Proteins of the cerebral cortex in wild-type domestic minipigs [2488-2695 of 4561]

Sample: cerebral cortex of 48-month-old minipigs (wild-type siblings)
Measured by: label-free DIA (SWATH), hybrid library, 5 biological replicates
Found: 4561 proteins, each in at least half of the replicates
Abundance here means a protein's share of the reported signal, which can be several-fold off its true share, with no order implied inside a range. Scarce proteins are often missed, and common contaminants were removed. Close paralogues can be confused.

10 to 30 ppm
A0A287AY31
A0A8W4FGT8 (HNRNPH1)
ABCD3 (ATP-binding cassette sub-family D member 3)
ABRAXAS2 (Abraxas 2, BRISC complex subunit)
ACAN (Aggrecan core protein)
ACBD5 (Acyl-CoA-binding domain-containing protein 5)
ACBD7 (Acyl-CoA binding domain containing 7)
ACSS2 (Acetyl-coenzyme A synthetase, cytoplasmic)
ADAM10 (Disintegrin and metalloproteinase domain-containing protein 10)
ADSL (Adenylosuccinate lyase)
AGO3 (Protein argonaute-1)
ALDH1B1 (Aldehyde dehydrogenase 1A1)
ALPL (Alkaline phosphatase)
ALYREF (Aly/REF export factor)
AMER2 (APC membrane recruitment protein 2)
APBA1 (Amyloid beta protein binding family A member 1)
ARF5 (ADP-ribosylation factor)
ATP6AP2 (Renin receptor)
BABAM2 (BRISC and BRCA1-A complex member 2)
C4A (Complement C4A (Rodgers blood group))
CARMIL1 (Capping protein regulator and myosin 1 linker 1)
CCZ1 (Vacuolar fusion protein CCZ1 homolog)
CD38 (ADP-ribosyl cyclase/cyclic ADP-ribose hydrolase 1)
CDS2 (Phosphatidate cytidylyltransferase)
CEP41 (Centrosomal protein of 41 kDa)
CHMP2A (Charged multivesicular body protein 2A)
CMAS (N-acylneuraminate cytidylyltransferase)
CMPK2 (UMP-CMP kinase 2, mitochondrial)
CNBP (CCHC-type zinc finger nucleic acid binding protein)
CNOT1 (CCR4-NOT transcription complex subunit 1)
CNTN4 (Contactin 4)
COQ3 (Ubiquinone biosynthesis O-methyltransferase, mitochondrial)
CRHBP (Corticotropin-releasing factor-binding protein)
CTPS1 (CTP synthase)
CUL4A (Cullin-4A)
CYP46A1 (Cholesterol 24-hydroxylase)
DAGLA (Diacylglycerol lipase-alpha)
DIABLO (Diablo IAP-binding mitochondrial protein)
DMAC2L (ATP synthase subunit s, mitochondrial)
DNAJB6 (DnaJ heat shock protein family (Hsp40) member B6)
DPY30 (Protein dpy-30 homolog)
EEF1E1 (Eukaryotic translation elongation factor 1 epsilon-1)
EGLN1 (hypoxia-inducible factor-proline dioxygenase)
EIF2AK2 (Interferon-induced, double-stranded RNA-activated protein kinase)
EIF2B3 (Translation initiation factor eIF2B subunit gamma)
ELAVL3 (ELAV-like protein)
ELMO1 (Engulfment and cell motility 1)
ELMO2 (Engulfment and cell motility 2)
EMD (Emerin)
EXOC6B (Exocyst complex component)
FAF2 (FAS-associated factor 2)
FAH (Fumarylacetoacetase)
FGF12 (Fibroblast growth factor)
FN3KRP (protein-ribulosamine 3-kinase)
FYN (Tyrosine-protein kinase Fyn)
GABRB1 (Gamma-aminobutyric acid receptor subunit beta-1)
GALE (UDP-glucose 4-epimerase)
GFOD1 (Gfo/Idh/MocA-like oxidoreductase domain containing 1)
GIPC1 (GIPC PDZ domain containing family member 1)
GNG4 (Guanine nucleotide-binding protein subunit gamma)
GOLGA3 (Golgin A3)
GRM1 (Metabotropic glutamate receptor 1)
GRSF1 (G-rich sequence factor 1)
H1-10 (H1.10 linker histone)
HDGFL2 (Hepatoma-derived growth factor-related protein 2)
HEXB (Beta-hexosaminidase)
HMGB2 (High mobility group protein B2)
HNMT (Histamine N-methyltransferase)
HNRNPH2 (Heterogeneous nuclear ribonucleoprotein H2)
HNRNPUL1 (Heteroous nuclear ribonucleoprotein U like 1)
HS1BP3 (HCLS1-binding protein 3)
HSPA13 (Heat shock 70 kDa protein 13)
IMPDH1 (Inosine-5'-monophosphate dehydrogenase)
INPP5A (inositol-polyphosphate 5-phosphatase)
ITGB1 (Integrin beta)
JAM3 (Junctional adhesion molecule C)
KIFAP3 (Kinesin associated protein 3)
KPNA4 (Importin subunit alpha)
L2HGDH (L-2-hydroxyglutarate dehydrogenase, mitochondrial)
L3HYPDH (trans-L-3-hydroxyproline dehydratase)
LIN7B (Protein lin-7 homolog)
LOC100158115 (Acyl-coenzyme A thioesterase 4)
LOC100622780 (Thymopoietin)
LOC100626015 (Nodal modulator 1)
LOC110257945 (Neuronal membrane glycoprotein M6-b)
LRRC8A (Volume-regulated anion channel subunit LRRC8A)
LSM2 (U6 snRNA-associated Sm-like protein LSm2)
LSM6 (U6 snRNA-associated Sm-like protein LSm6)
LYSMD2 (LysM and putative peptidoglycan-binding domain-containing protein 2)
MCCC1 (Methylcrotonoyl-CoA carboxylase subunit alpha, mitochondrial)
MFF (Mitochondrial fission factor)
MGST1 (Microsomal glutathione S-transferase 1)
MLF2 (Myeloid leukemia factor 2)
MON2 (Protein MON2 homolog)
MSRA (Mitochondrial peptide methionine sulfoxide reductase)
MVD (Diphosphomevalonate decarboxylase)
NDEL1 (Nuclear distribution protein nudE-like 1)
NDUFA11 (NADH dehydrogenase [ubiquinone] 1 alpha subcomplex subunit 11)
NDUFAF7 (Protein arginine methyltransferase NDUFAF7)
NDUFB1 (NADH dehydrogenase [ubiquinone] 1 beta subcomplex subunit 1)
NDUFS7 (NADH:ubiquinone oxidoreductase core subunit S7)
NECTIN1 (Nectin-1)
NF1 (Neurofibromin)
NMT2 (Glycylpeptide N-tetradecanoyltransferase)
NOP56 (Nucleolar protein 56)
OAS1 (2'-5'-oligoadenylate synthase 1)
OPALIN (Opalin)
P01846 (Ig lambda chain C region)
PARVA (Parvin alpha)
PDHA1 (Pyruvate dehydrogenase E1 component subunit alpha, somatic form, mitochondrial)
PDLIM4 (PDZ and LIM domain protein 4)
PDXDC1 (Pyridoxal-dependent decarboxylase domain-containing protein 1)
PFDN5 (MYG1 exonuclease)
PFKFB2 (6-phosphofructo-2-kinase/fructose-2,6-bisphosphatase 2)
PITPNC1 (Cytoplasmic phosphatidylinositol transfer protein 1)
PLIN3 (Perilipin)
PLXNA2 (Plexin A2)
PLXNB2 (Plexin B2)
PPIH (Peptidyl-prolyl cis-trans isomerase)
PPP1CC (Serine/threonine-protein phosphatase)
PRCP (Lysosomal Pro-X carboxypeptidase)
PRRC2C (Proline rich coiled-coil 2C)
PTGFRN (Prostaglandin F2 receptor negative regulator)
PTGR3 (15-oxoprostaglandin 13-reductase)
PTMA (Prothymosin alpha)
PXN (Paxillin)
RAB22A (RAB22A, member RAS oncogene family)
RAB27B (small monomeric GTPase)
RAB8A (small monomeric GTPase)
RAB9A (small monomeric GTPase)
RALBP1 (RalA-binding protein 1)
RALGAPB (Ral GTPase-activating protein subunit beta)
RBP1 (Retinol binding protein 1)
RBSN (Rabenosyn, RAB effector)
REEP2 (Receptor expression-enhancing protein)
RNLS (Renalase isoform 1)
RPA2 (Replication protein A 32 kDa subunit)
RPL11 (Large ribosomal subunit protein uL5)
RPL19 (Large ribosomal subunit protein eL19)
RSC1A1 (Regulator of solute carriers 1)
RTN4IP1 (NAD(P)H oxidoreductase RTN4IP1, mitochondrial)
SACM1L (Phosphatidylinositol-3-phosphatase SAC1)
SAFB2 (Scaffold attachment factor B2)
SEC16A (Protein transport protein sec16)
SELENOO (Selenoprotein O)
SEMA4A (Semaphorin-4A)
SETD3 (protein-histidine N-methyltransferase)
SF3B2 (Splicing factor 3B subunit 2)
SH3KBP1 (SH3 domain-containing kinase-binding protein 1)
SHANK1 (SH3 and multiple ankyrin repeat domains protein 1)
SHMT2 (Serine hydroxymethyltransferase)
SKIC2 (Superkiller complex protein 2)
SKIC3 (Superkiller complex protein 3)
SLC20A2 (Phosphate transporter)
SLC25A1 (Tricarboxylate transport protein, mitochondrial)
SLC27A1 (Long-chain-fatty-acid--CoA ligase)
SLC30A3 (Probable proton-coupled zinc antiporter SLC30A3)
SLC7A14 (Putative cationic amino acid transporter)
SMC3 (Structural maintenance of chromosomes protein)
SNAP29 (Synaptosomal-associated protein 29)
SRGAP1 (SLIT-ROBO Rho GTPase activating protein 1)
STIM1 (Stromal interaction molecule 1)
STK38L (non-specific serine/threonine protein kinase)
STRIP1 (Striatin-interacting protein 1)
STXBP3 (Syntaxin binding protein 3)
STXBP5L (Syntaxin-binding protein 5-like)
TAOK1 (non-specific serine/threonine protein kinase)
TBC1D10B (TBC1 domain family member 10B)
TBCK (TBC domain-containing protein kinase-like protein)
TCERG1 (Transcription elongation regulator 1)
TCP11L1 (T-complex 11 like 1)
TIMM13 (Mitochondrial import inner membrane translocase subunit)
TJP2 (Tight junction protein 2)
TMEM263 (Transmembrane protein 263)
TMEM33 (Transmembrane protein 33)
TMOD3 (Tropomodulin 3)
TMT1A (Thiol methyltransferase 1A)
TNS3 (Tensin 3)
TRAPPC11 (Trafficking protein particle complex subunit 11)
TRAPPC14 (Trafficking protein particle complex subunit 14)
TRAPPC5 (Trafficking protein particle complex subunit 5)
TRAPPC8 (Trafficking protein particle complex subunit 8)
TRIM32 (E3 ubiquitin-protein ligase TRIM32)
TRPV2 (Transient receptor potential cation channel subfamily V member 2)
TSC22D1 (TSC22 domain family protein 1)
TSNAX (Translin-associated protein X)
TTC1 (Tetratricopeptide repeat protein 1)
TTC38 (Tetratricopeptide repeat protein 38)
TTC9 (Tetratricopeptide repeat protein 9A)
TUBB2A (Tubulin beta chain)
U2SURP (U2 snRNP-associated SURP motif-containing protein)
UBR3 (E3 ubiquitin-protein ligase)
UBXN1 (UBX domain-containing protein 1)
UCKL1 (Uridine-cytidine kinase)
UQCR11 (Cytochrome b-c1 complex subunit 10)
USP4 (Ubiquitin carboxyl-terminal hydrolase 4)
USP47 (Ubiquitin carboxyl-terminal hydrolase 47)
VBP1 (Prefoldin subunit 3)
VCAM1 (Vascular cell adhesion molecule 1)
VIPAS39 (Spermatogenesis-defective protein 39 homolog)
VWA8 (von Willebrand factor A domain-containing protein 8)
WASHC1 (WASH complex subunit 1)
WASHC4 (WASH complex subunit 4)
WASHC5 (WASH complex subunit 5)
WDFY3 (WD repeat and FYVE domain-containing protein 3)
WDR26 (WD repeat-containing protein 26)
ZFYVE19 (Zinc finger FYVE-type containing 19)
ZNRD2 (Sjoegren syndrome/scleroderma autoantigen 1 isoform 1)